== PG 44:11 ==

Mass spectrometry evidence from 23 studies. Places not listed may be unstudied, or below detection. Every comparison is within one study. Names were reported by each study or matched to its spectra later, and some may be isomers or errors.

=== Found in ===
liver (Mus musculus) [4 studies]
retina (Mus musculus) [3 studies]
sciatic nerve (Mus musculus) [3 studies]
kidney (Mus musculus) [2 studies]
skeletal muscle (Mus musculus) [2 studies]
heart (Mus musculus) [2 studies]
Huh-7 Lok cells (Homo sapiens) [1 study]
GSC 8-11 cells (Homo sapiens) [1 study]
prostate (Homo sapiens) [1 study]
hepatocytes (Homo sapiens) [1 study]
Hep3B cells (Homo sapiens) [1 study]
blood plasma (Mus musculus) [1 study]
dorsal root ganglion (Mus musculus) [1 study]
epididymal adipose tissue (Mus musculus) [1 study]
cerebral cortex (Mus musculus) [1 study]
Neuro2A cells (Mus musculus) [1 study]
distal colon (Rattus norvegicus) [1 study]
colon (Rattus norvegicus) [1 study]
intestinal neoplasm (Rattus norvegicus) [1 study]

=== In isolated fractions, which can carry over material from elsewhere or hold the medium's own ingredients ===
skeletal muscle, mitochondria (Mus musculus) [1 study]

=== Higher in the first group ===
cerebral cortex of male C57BL/6J mice | aged (112 weeks) vs young (8 weeks) | 1.7x (n=5)
colon of rats | fish oil vs no fish oil, both with AOM | 3.1x (n=3)
distal colon of rats | fish oil vs no fish oil, without tumor | 2.3x (n=3)
distal colon of rats | fish oil vs no fish oil, with tumor | 1.8x (n=3)
hearts of mice | R92W-TnT mutant vs control | 2.7x (n=8)
tibialis anterior muscle of mice | mdx/mTR vs wild type | 2.5x (n=6)
femoral muscle of male C57BL/6J mice | aged (112 weeks) vs young (8 weeks) | 4x (n=5)

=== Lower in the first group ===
heart of 75-day-old mice | high fat diet vs control diet, in wild-type mice | 2.2x (n=8)
human Hep3B cells expressing wild-type PNPLA3 | oleic acid (24 h) vs basal medium, in wild-type PNPLA3 cells | 1.8x (n=12)